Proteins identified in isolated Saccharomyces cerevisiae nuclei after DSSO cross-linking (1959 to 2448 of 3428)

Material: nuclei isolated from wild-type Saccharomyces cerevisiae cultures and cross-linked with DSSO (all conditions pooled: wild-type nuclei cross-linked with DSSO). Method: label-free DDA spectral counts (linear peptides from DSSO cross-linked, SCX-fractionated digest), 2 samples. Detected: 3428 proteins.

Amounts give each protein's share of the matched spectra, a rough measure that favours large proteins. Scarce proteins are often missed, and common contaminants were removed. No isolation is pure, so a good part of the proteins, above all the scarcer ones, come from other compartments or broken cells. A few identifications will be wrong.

Symbol	Name	Amount (ppm)
FMN1	Riboflavin kinase	110
APJ1	J domain-containing protein APJ1	110
RTT101	Cullin-8	110
AAT1	Aspartate aminotransferase, mitochondrial	110
AIR2	Protein AIR2	110
YCR023C	Major facilitator superfamily domain-containing protein YCR023C	110
TRK1	High-affinity potassium transport protein	110
YGR026W	Uncharacterized membrane protein YGR026W	110
BAS1	Myb-like DNA-binding protein BAS1	110
PLB1	Lysophospholipase 1	110
FPR2	Peptidyl-prolyl cis-trans isomerase FPR2	110
SIN4	Mediator of RNA polymerase II transcription subunit 16	110
NAB6	RNA-binding protein NAB6	110
MRP4	Small ribosomal subunit protein uS2m	110
TRS130	Trafficking protein particle complex II-specific subunit 130	110
SNT1	Probable DNA-binding protein SNT1	110
OST6	Dolichyl-diphosphooligosaccharide--protein glycosyltransferase subunit OST6	110
MVD1	Diphosphomevalonate decarboxylase	110
YDR262W	FAS1 domain-containing protein YDR262W	110
ALG13	UDP-N-acetylglucosamine transferase subunit ALG13	110
OSH7	Oxysterol-binding protein homolog 7	110
SPA2	Protein SPA2	110
SEC39	Protein transport protein SEC39	110
FCF2	rRNA-processing protein FCF2	110
CGR1	rRNA-processing protein CGR1	110
KGD2	Dihydrolipoyllysine-residue succinyltransferase component of 2-oxoglutarate dehydrogenase complex, mitochondrial	110
BUD14	Bud site selection protein 14	110
MGA2	Protein MGA2	110
FDO1	Protein FDO1	110
SUA7	Transcription initiation factor IIB	110
ANP1	Mannan polymerase II complex ANP1 subunit	110
HXT2	High-affinity glucose transporter HXT2	110
SET2	Histone-lysine N-methyltransferase, H3 lysine-36 specific	110
PHO81	Phosphate system positive regulatory protein PHO81	110
ELG1	Telomere length regulation protein ELG1	110
YMR226C	NADP-dependent 3-hydroxy acid dehydrogenase	110
GCD7	Translation initiation factor eIF2B subunit beta	110
CDC21	Thymidylate synthase	110
YAP1802	Clathrin coat assembly protein AP180B	110
AIM36	Altered inheritance of mitochondria protein 36, mitochondrial	110
NUF2	Kinetochore protein NUF2	110
CKB2	Casein kinase II subunit beta'	110
BRE2	COMPASS component BRE2	110
TFB3	RNA polymerase II transcription factor B subunit 3	110
MED11	Mediator of RNA polymerase II transcription subunit 11	110
OAF1	Oleate-activated transcription factor 1	110
SPT2	Protein SPT2	110
BGL2	Glucan 1,3-beta-glucosidase	110
UBP2	Ubiquitin carboxyl-terminal hydrolase 2	110
THI7	Thiamine transporter	110
BUD3	Bud site selection protein 3	110
LRG1	Rho-GTPase-activating protein LRG1	110
SKT5	Chitin synthase regulator SKT5	110
ERP5	Protein ERP5	110
CNE1	Calnexin homolog	110
FAR11	Factor arrest protein 11	110
MSH1	DNA mismatch repair protein MSH1, mitochondrial	110
VPS41	Vacuolar protein sorting-associated protein 41	110
COQ11	MIOREX complex component 2	110
RFA2	Replication factor A protein 2	110
GUK1	Guanylate kinase	110
SKI8	Antiviral protein SKI8	110
TAH18	NADPH-dependent diflavin oxidoreductase 1	110
SUV3	ATP-dependent RNA helicase SUV3, mitochondrial	110
CWC2	Pre-mRNA-splicing factor CWC2	110
ORC5	Origin recognition complex subunit 5	110
NNR2	ATP-dependent (S)-NAD(P)H-hydrate dehydratase	110
RDS3	Pre-mRNA-splicing factor RDS3	110
BCD1	Box C/D snoRNA protein 1	110
RPC34	DNA-directed RNA polymerase III subunit RPC6	110
THP3	Protein THP3	110
BNA4	Kynurenine 3-monooxygenase	110
PEX1	Peroxisomal ATPase PEX1	110
SMD2	Small nuclear ribonucleoprotein Sm D2	110
SCY1	Protein kinase-like protein SCY1	110
MMT1	Mitochondrial metal transporter 1	110
DUN1	DNA damage response protein kinase DUN1	110
LCB3	Dihydrosphingosine 1-phosphate phosphatase LCB3	110
GPB2	Guanine nucleotide-binding protein subunit beta 2	110
YNL320W	Uncharacterized membrane protein YNL320W	110
SNF7	Vacuolar-sorting protein SNF7	110
MSK1	Lysine--tRNA ligase, mitochondrial	110
UPF3	Nonsense-mediated mRNA decay protein 3	110
UFO1	Ubiquitin ligase complex F-box protein UFO1	110
MTC1	Maintenance of telomere capping protein 1	110
TSL1	Trehalose synthase complex regulatory subunit TSL1	110
DCS1	m7GpppX diphosphatase	110
TAF7	Transcription initiation factor TFIID subunit 7	110
ARP6	Actin-like protein ARP6	110
REV1	DNA repair protein REV1	110
SCH9	Serine/threonine-protein kinase SCH9	110
YOP1	Protein YOP1	110
YLR257W	Uncharacterized protein YLR257W	110
CCM1	Mitochondrial 15S rRNA processing factor CCM1	110
SEC9	Protein transport protein SEC9	110
SNF4	5'-AMP-activated protein kinase subunit gamma	100
MRPL7	Large ribosomal subunit protein uL5m	100
YLR283W	Uncharacterized protein YLR283W, mitochondrial	100
IES5	Ino eighty subunit 5	100
FTH1	Iron transporter FTH1	100
COT1	Vacuolar zinc transporter COT1	100
DBP1	ATP-dependent RNA helicase DBP1	100
COQ10	Coenzyme Q-binding protein COQ10, mitochondrial	100
DCK1	DOCK-like protein 1	100
CUL3	Cullin-3	100
DAD3	DASH complex subunit DAD3	100
STE11	Serine/threonine-protein kinase STE11	100
BNA5	Kynureninase	100
YLH47	LETM1 domain-containing protein YLH47, mitochondrial	100
FUS3	Mitogen-activated protein kinase FUS3	100
YHR127W	Uncharacterized protein YHR127W	100
SIF2	SIR4-interacting protein SIF2	100
HIS5	Histidinol-phosphate aminotransferase	100
FMT1	Methionyl-tRNA formyltransferase, mitochondrial	100
DOC1	Anaphase-promoting complex subunit DOC1	100
LCB5	Sphingoid long chain base kinase 5	100
JJJ2	J protein JJJ2	100
HRQ1	ATP-dependent helicase HRQ1	100
TAZ1	Tafazzin	100
DRE2	Fe-S cluster assembly protein DRE2	100
HIR1	Protein HIR1	100
TMA16	Translation machinery-associated protein 16	100
MNL1	ER degradation-enhancing alpha-mannosidase-like protein 1	100
GPI17	GPI transamidase component GPI17	100
MNP1	Large ribosomal subunit protein bL12m	100
LYS9	Saccharopine dehydrogenase [NADP(+), L-glutamate-forming]	100
BRE5	UBP3-associated protein BRE5	100
IST1	Vacuolar protein sorting-associated protein IST1	100
EFM5	Protein-lysine N-methyltransferase EFM5	100
HER1	HMG2-induced ER-remodeling protein 1	100
HAT2	Histone acetyltransferase type B subunit 2	100
SHE3	SWI5-dependent HO expression protein 3	100
SSN3	Meiotic mRNA stability protein kinase SSN3	100
RNH70	RNA exonuclease 1	100
SPC25	Kinetochore protein SPC25	100
CDH1	APC/C activator protein CDH1	100
HOS4	Protein HOS4	100
YFR006W	Uncharacterized peptidase YFR006W	99
SET5	Histone-lysine N-methyltransferase SET5	99
CUS1	Cold sensitive U2 snRNA suppressor 1	99
LAS1	Protein LAS1	99
TAF3	Transcription initiation factor TFIID subunit 3	99
FAF1	Protein FAF1	99
FAP7	Adenylate kinase isoenzyme 6 homolog FAP7	99
CBK1	Serine/threonine-protein kinase CBK1	99
CLF1	Pre-mRNA-splicing factor CLF1	99
INP51	Phosphatidylinositol 4,5-bisphosphate 5-phosphatase INP51	99
DFM1	DER1-like family member protein 1	99
BST1	GPI inositol-deacylase	98
VAM6	Vacuolar morphogenesis protein 6	98
MNT3	Alpha-1,3-mannosyltransferase MNT3	98
NUP159	Nucleoporin NUP159	98
FLR1	Fluconazole resistance protein 1	98
STU2	Protein STU2	98
CEM1	3-oxoacyl-[acyl-carrier-protein] synthase homolog	98
TLG2	t-SNARE affecting a late Golgi compartment protein 2	98
GYP8	GTPase-activating protein GYP8	98
TFA1	Transcription initiation factor IIE subunit alpha	98
VPS5	Vacuolar protein sorting-associated protein 5	98
RRP40	Exosome complex component RRP40	98
BOI2	BEM1-interacting protein 2	98
BIM1	Protein BIM1	98
TOM5	Mitochondrial import receptor subunit TOM5	97
MSO1	Protein MSO1	97
RXT2	Transcriptional regulatory protein RXT2	97
PER1	Protein PER1	97
NMA111	Pro-apoptotic serine protease NMA111	97
MRPS28	Small ribosomal subunit protein uS15m	97
ENB1	Siderophore iron transporter ENB1	96
MRPL32	Large ribosomal subunit protein bL32m	96
ENT3	Epsin-3	96
RPM2	Ribonuclease P protein component, mitochondrial	96
DEG1	tRNA pseudouridine(38/39) synthase	96
PPH22	Serine/threonine-protein phosphatase PP2A-2 catalytic subunit	96
MRPL25	Large ribosomal subunit protein mL59	96
ASH1	Transcriptional regulatory protein ASH1	96
PCF11	Protein PCF11	96
AGP1	General amino acid permease AGP1	96
KKQ8	Probable serine/threonine-protein kinase KKQ8	96
KIN28	Serine/threonine-protein kinase KIN28	96
UFE1	Syntaxin UFE1	96
QNS1	Glutamine-dependent NAD(+) synthetase	96
MRS3	Mitochondrial RNA-splicing protein MRS3	96
TRE2	Putative zinc metalloprotease TRE2	96
VHR2	Transcription factor VHR2	95
SWP82	SWI/SNF global transcription activator complex subunit SWP82	95
MMM1	Maintenance of mitochondrial morphology protein 1	95
MRPL50	Large ribosomal subunit protein bL9m	95
SED4	Putative guanine nucleotide-exchange factor SED4	95
RAD27	Flap endonuclease 1	95
SMD1	Small nuclear ribonucleoprotein Sm D1	95
TFC1	Transcription factor tau 95 kDa subunit	95
NMT1	Glycylpeptide N-tetradecanoyltransferase	95
MSN4	Zinc finger protein MSN4	95
VHT1	Vitamin H transporter	95
VTC1	Vacuolar transporter chaperone complex subunit 1	95
AAH1	Adenine deaminase	95
CTF4	DNA polymerase alpha-binding protein	95
RPS26A	Small ribosomal subunit protein eS26A	94
RPL42A	Large ribosomal subunit protein eL42A	94
VID30	GID complex subunit 1	94
MXR1	Peptide methionine sulfoxide reductase	94
GRE2	NADPH-dependent methylglyoxal reductase GRE2	94
SEC4	Ras-related protein SEC4	94
TRF5	Poly(A) RNA polymerase protein 1	94
RBD2	Rhomboid-type serine protease 2	94
ELO3	Fatty acid elongase 3	94
ECM5	Protein ECM5	94
YIL077C	PUP1 protein homolog	94
ALG8	Dolichyl pyrophosphate Glc1Man9GlcNAc2 alpha-1,3-glucosyltransferase	94
NUP60	Nucleoporin NUP60	94
KRE28	Outer kinetochore KNL1 complex subunit KRE28	94
GET1	Golgi to ER traffic protein 1	94
OMA1	Mitochondrial metalloendopeptidase OMA1	94
UBP8	Ubiquitin carboxyl-terminal hydrolase 8	93
TAF13	Transcription initiation factor TFIID subunit 13	93
GLE1	mRNA export factor GLE1	93
MRX6	MIOREX complex component 6	93
DSN1	Kinetochore-associated protein DSN1	93
COX13	Cytochrome c oxidase subunit 13, mitochondrial	93
DBF2	Cell cycle protein kinase DBF2	93
STB6	Protein STB6	93
ERP6	Protein ERP6	92
PHO90	Low-affinity phosphate transporter PHO90	92
YJR015W	Uncharacterized endoplasmic reticulum membrane protein YJR015W	92
EMW1	Essential for maintenance of the cell wall protein 1	92
LNP1	Endoplasmic reticulum junction formation protein lunapark	92
NPA3	GPN-loop GTPase 1	92
INO2	Protein INO2	92
RAS1	Ras-like protein 1	92
REX2	Oligoribonuclease, mitochondrial	92
GAT1	Transcriptional regulatory protein GAT1	92
MRPS5	Small ribosomal subunit protein uS5m	92
KIP3	Kinesin-like protein KIP3	92
TRS85	Trafficking protein particle complex III-specific subunit 85	92
HSV2	SVP1-like protein 2	92
YMC1	Mitochondrial glycine transporter YMC1	92
RIB3	3,4-dihydroxy-2-butanone 4-phosphate synthase	92
PTH2	Peptidyl-tRNA hydrolase 2	92
RAD23	UV excision repair protein RAD23	92
PRP11	Pre-mRNA-splicing factor PRP11	92
YMR178W	Uncharacterized protein YMR178W	92
RPL37B	Large ribosomal subunit protein eL37B	92
SPP1	COMPASS component SPP1	91
JNM1	Nuclear migration protein JNM1	91
REF2	RNA end formation protein 2	91
FYV7	rRNA-processing protein FYV7	91
SRP21	Signal recognition particle subunit SRP21	91
DIG1	Down-regulator of invasive growth 1	91
SRP54	Signal recognition particle subunit SRP54	91
RNR3	Ribonucleoside-diphosphate reductase large chain 2	90
HST2	NAD-dependent protein deacetylase HST2	90
FHL1	Pre-rRNA-processing protein FHL1	90
THR1	Homoserine kinase	90
YAK1	Dual specificity protein kinase YAK1	90
OTU2	OTU domain-containing protein 2	90
IKI1	Elongator complex protein 5	90
VPS60	Vacuolar protein-sorting-associated protein 60	90
ARG8	Acetylornithine aminotransferase, mitochondrial	90
CDC50	Phospholipid-transporting ATPase accessory subunit CDC50	90
MEX67	mRNA export factor MEX67	90
NIT3	Omega-amidase NIT3	90
MIC27	MICOS complex subunit MIC27	90
EFR3	Protein EFR3	89
STE20	Serine/threonine-protein kinase STE20	89
JSN1	Protein JSN1	89
BNI5	Bud neck protein 5	89
YET3	Endoplasmic reticulum transmembrane protein 3	89
MDY2	Ubiquitin-like protein MDY2	89
PTC7	Protein phosphatase 2C homolog 7, mitochondrial	89
ATP25	ATPase synthesis protein 25, mitochondrial	89
SYF1	Pre-mRNA-splicing factor SYF1	89
ATP16	ATP synthase subunit delta, mitochondrial	89
PXP2	Peroxisomal protein 2	89
TPS2	Trehalose-phosphatase	89
LDB7	Chromatin structure-remodeling complex protein RSC14	89
ORM2	Protein ORM2	89
MCM10	Minichromosome maintenance protein 10	88
RNA1	Ran GTPase-activating protein 1	88
SEN54	tRNA-splicing endonuclease subunit SEN54	88
ALG9	Alpha-1,2-mannosyltransferase ALG9	88
MID1	Stretch-activated cation channel MID1	88
ANT1	Peroxisomal adenine nucleotide transporter 1	88
UBC6	Ubiquitin-conjugating enzyme E2 6	88
MDL1	ATP-dependent permease MDL1, mitochondrial	88
YDR444W	Putative lipase YDR444W	88
YNL095C	Uncharacterized transporter YNL095C	88
TFB2	General transcription and DNA repair factor IIH subunit TFB2	88
RAF1	Trans-acting factor D	88
BDH1	(R,R)-butanediol dehydrogenase	88
PAD1	Flavin prenyltransferase PAD1, mitochondrial	88
IRC24	Benzil reductase ((S)-benzoin forming) IRC24	88
AIF1	Apoptosis-inducing factor 1	88
ART5	Arrestin-related trafficking adapter 5	88
HXK1	Hexokinase-1	88
YDL124W	NADPH-dependent alpha-keto amide reductase	88
BET1	Protein transport protein BET1	88
GSH2	Glutathione synthetase GSH2	88
PST2	Protoplast secreted protein 2	88
SMF3	Iron transporter SMF3	87
SWA2	Auxilin-like clathrin uncoating factor SWA2	87
MTW1	Kinetochore-associated protein MTW1	87
ISY1	Pre-mRNA-splicing factor ISY1	87
SPT10	Protein SPT10	87
NSE3	Non-structural maintenance of chromosome element 3	87
CRM2	Homeostatic regulator of DAG	87
RPP1	Ribonuclease P/MRP protein subunit RPP1	87
SYF2	Pre-mRNA-splicing factor SYF2	87
ACE2	Metallothionein expression activator	86
SOL3	6-phosphogluconolactonase 3	86
PLP2	Phosducin-like protein 2	86
AGC1	Mitochondrial aspartate-glutamate transporter AGC1	86
YML119W	Uncharacterized protein YML119W	86
MSE1	Glutamate--tRNA ligase, mitochondrial	86
DDP1	Diphosphoinositol polyphosphate phosphohydrolase DDP1	86
YGR237C	Uncharacterized protein YGR237C	86
CYC8	General transcriptional corepressor CYC8	86
RTG3	Retrograde regulation protein 3	86
PRB1	Cerevisin	86
SLM1	Phosphatidylinositol 4,5-bisphosphate-binding protein SLM1	86
OXP1	5-oxoprolinase	86
FAP1	FKBP12-associated protein 1	85
FCY1	Cytosine deaminase	85
GAL11	Mediator of RNA polymerase II transcription subunit 15	85
RAD9	DNA repair protein RAD9	85
CMK2	Calcium/calmodulin-dependent protein kinase II	85
RAD52	DNA repair and recombination protein RAD52	85
YGL041W-A	Uncharacterized protein YGL041W-A, mitochondrial	85
VRP1	Verprolin	85
COQ5	2-methoxy-6-polyprenyl-1,4-benzoquinol methylase, mitochondrial	85
VPS21	Vacuolar protein sorting-associated protein 21	85
HRD3	ERAD-associated E3 ubiquitin-protein ligase component HRD3	85
SYS1	Protein SYS1	85
EAP1	Protein EAP1	85
ERV15	ER-derived vesicles protein ERV15	85
SGT1	Protein SGT1	85
COQ6	Ubiquinone biosynthesis monooxygenase COQ6, mitochondrial	85
DGK1	CTP-dependent diacylglycerol kinase 1	85
GPI10	GPI mannosyltransferase 3	85
SSK2	MAP kinase kinase kinase SSK2	85
DCP1	mRNA-decapping enzyme subunit 1	84
RCK2	Serine/threonine-protein kinase RCK2	84
LGE1	Transcriptional regulatory protein LGE1	84
AIM18	Altered inheritance of mitochondria protein 18, mitochondrial	84
CTK2	CTD kinase subunit beta	84
SDH7	Succinate dehydrogenase assembly factor 3, mitochondrial	84
MED1	Mediator of RNA polymerase II transcription subunit 1	84
MST27	Multicopy suppressor of SEC21 protein 27	84
RRP4	Exosome complex component RRP4	84
DAT1	Oligo(A)/oligo(T)-binding protein	84
MIT1	Transcriptional regulator MIT1	84
SSN2	Mediator of RNA polymerase II transcription subunit 13	84
GUP1	Membrane-bound O-acyltransferase GUP1	84
MRPL38	Large ribosomal subunit protein uL14m	84
ESS1	Peptidyl-prolyl cis-trans isomerase ESS1	84
PPT1	Serine/threonine-protein phosphatase T	84
CUB1	Cu(2+) suppressing and bleomycin sensitive protein 1	84
GPR1	G protein-coupled receptor GPR1	84
YPR114W	Uncharacterized TLC domain-containing protein YPR114W	84
HER2	Glutamyl-tRNA(Gln) amidotransferase subunit A, mitochondrial	84
BZZ1	Protein BZZ1	84
SRB8	Mediator of RNA polymerase II transcription subunit 12	84
NPT1	Nicotinate phosphoribosyltransferase	84
MMT2	Mitochondrial metal transporter 2	84
VTC5	Vacuole transporter chaperone complex subunit 5	84
GET2	Golgi to ER traffic protein 2	84
CPR2	Peptidyl-prolyl cis-trans isomerase B	84
MET14	Adenylyl-sulfate kinase	84
GRE3	NADPH-dependent aldose reductase GRE3	83
PAM1	Protein PAM1	83
VPS17	Vacuolar protein sorting-associated protein 17	83
SLX5	E3 ubiquitin-protein ligase complex SLX5-SLX8 subunit SLX5	83
NRT1	Nicotinamide riboside transporter 1	83
DPH6	Diphthine--ammonia ligase	83
RMD8	Sporulation protein RMD8	82
FMC1	ATP synthase assembly factor FMC1, mitochondrial	82
YOR022C	Probable phospholipase YOR022C, mitochondrial	82
PPH21	Serine/threonine-protein phosphatase PP2A-1 catalytic subunit	82
YPL077C	Uncharacterized protein YPL077C	82
HOT1	High-osmolarity-induced transcription protein 1	82
FTR1	Plasma membrane iron permease	82
VTI1	t-SNARE VTI1	82
SPT14	Phosphatidylinositol N-acetylglucosaminyltransferase GPI3 subunit	82
SMP3	GPI mannosyltransferase 4	82
ATP14	ATP synthase subunit H, mitochondrial	82
TRI1	Protein TRI1	81
UFD1	Ubiquitin fusion degradation protein 1	81
SIP3	Membrane-anchored lipid-binding protein SIP3	81
APM3	AP-3 complex subunit mu	81
SOP4	Protein SOP4	81
CTS2	Sporulation-specific chitinase 2	81
PIH1	Protein interacting with Hsp90 1	81
IOC4	ISWI one complex protein 4	81
CST6	ATF/CREB activator 2	81
DSC3	DSC E3 ubiquitin ligase complex subunit 3	81
DAP1	Damage response protein 1	81
SVF1	Ceramide-binding protein SVF1	81
CDC42	Cell division control protein 42	81
TPO4	Polyamine transporter 4	81
MUS81	Crossover junction endonuclease MUS81	81
YND1	Golgi apyrase	81
ZRT3	Zinc-regulated transporter 3	81
LOA1	Lysophosphatidic acid:oleoyl-CoA acyltransferase 1	81
GPA2	Guanine nucleotide-binding protein alpha-2 subunit	81
BEM3	GTPase-activating protein BEM3	81
RPL11B	Large ribosomal subunit protein uL5B	81
CDC4	Cell division control protein 4	80
SLS1	Sigma-like sequence protein 1, mitochondrial	80
YOL075C	Uncharacterized ABC transporter ATP-binding protein/permease YOL075C	80
MKC7	Aspartic proteinase MKC7	80
KSS1	Mitogen-activated protein kinase KSS1	80
MSF1	Phenylalanine--tRNA ligase, mitochondrial	80
PUS9	tRNA pseudouridine(32) synthase, mitochondrial	80
OPY1	Pleckstrin homology domain protein OPY1	80
BPL1	Biotin--protein ligase	80
MET31	Transcriptional regulator MET31	80
SWC5	SWR1-complex protein 5	80
RTT106	Histone chaperone RTT106	80
VPS74	Vacuolar protein sorting-associated protein 74	80
RRP45	Exosome complex component RRP45	80
OMS1	Methyltransferase OMS1, mitochondrial	79
YRA2	RNA annealing protein YRA2	79
AMN1	Antagonist of mitotic exit network protein 1	79
GYP5	GTPase-activating protein GYP5	79
YGL082W	Uncharacterized protein YGL082W	79
AIM34	Altered inheritance of mitochondria protein 34, mitochondrial	79
SAD1	Pre-mRNA-splicing factor SAD1	79
NBA1	Protein NBA1	79
YDL086W	Putative carboxymethylenebutenolidase	79
TGL3	Triacylglycerol lipase 3	78
RFM1	Repression factor of MSEs protein 1	78
GLO3	ADP-ribosylation factor GTPase-activating protein GLO3	78
COG2	Conserved oligomeric Golgi complex subunit 2	78
MED4	Mediator of RNA polymerase II transcription subunit 4	78
TAF9	SAGA complex/transcription factor TFIID complex subunit TAF9	78
PHO87	Inorganic phosphate transporter PHO87	78
SNT309	Pre-mRNA-splicing factor SNT309	78
CRZ1	Transcriptional regulator CRZ1	78
YLR278C	Uncharacterized transcriptional regulatory protein YLR278C	78
APL5	AP-3 complex subunit delta	78
UTR2	Congo red hypersensitive protein 2	78
SDH8	Succinate dehydrogenase assembly factor 4, mitochondrial	77
SNU66	66 kDa U4/U6.U5 small nuclear ribonucleoprotein component	77
SBA1	Co-chaperone protein SBA1	77
PUP3	Proteasome subunit beta type-3	77
NCA2	Nuclear control of ATPase protein 2	77
YDR286C	Glutaredoxin-like protein YDR286C	77
DBF20	Serine/threonine-protein kinase DBF20	76
FCP1	RNA polymerase II subunit A C-terminal domain phosphatase	76
MRPL27	Large ribosomal subunit protein mL41	76
MRPL15	Large ribosomal subunit protein mL57	76
PPA2	Inorganic pyrophosphatase, mitochondrial	76
PYK2	Pyruvate kinase 2	76
MRPL23	Large ribosomal subunit protein uL13m	76
LTE1	Guanine nucleotide exchange factor LTE1	76
PET123	Small ribosomal subunit protein mS26	76
HOS2	Probable histone deacetylase HOS2	76
IRC22	Increased recombination centers protein 22	76
YPR1	Aldehyde reductase YPR1	76
COX5A	Cytochrome c oxidase subunit 5A, mitochondrial	76
CTR86	Ataxin-10 homolog	76
YKE2	Prefoldin subunit 6	76
SPT15	TATA-box-binding protein	76
RXT3	Transcriptional regulatory protein RXT3	76
CHS2	Chitin synthase 2	76
FET4	Low-affinity Fe(2+) transport protein	76
TUM1	Thiosulfate sulfurtransferase TUM1	76
DIG2	Down-regulator of invasive growth 2	76
PSR1	Phosphatase PSR1	76
YNL050C	Uncharacterized protein YNL050C	76
HEM12	Uroporphyrinogen decarboxylase	75
RAD26	DNA repair and recombination protein RAD26	75
TEX1	Protein TEX1	75
ATP11	Protein ATP11, mitochondrial	75
RIM2	Mitochondrial pyrimidine nucleotide transporter RIM2	75
RPL37A	Large ribosomal subunit protein eL37A	75
BUD2	Inhibitory regulator protein BUD2/CLA2	75
CYK3	Cytokinesis protein 3	75
SEC66	Translocation protein SEC66	75
TOM20	Mitochondrial import receptor subunit TOM20	75
SDS23	Protein SDS23	75
ULP1	Ubiquitin-like-specific protease 1	74
MUD2	Splicing factor MUD2	74
SMY1	Kinesin-related protein SMY1	74
OGG1	N-glycosylase/DNA lyase	74
YBL036C	Pyridoxal phosphate homeostasis protein	74
SIR4	Regulatory protein SIR4	74
VPS29	Vacuolar protein sorting-associated protein 29	74
MRPL31	Large ribosomal subunit protein mL60	74
SCO1	Protein SCO1, mitochondrial	74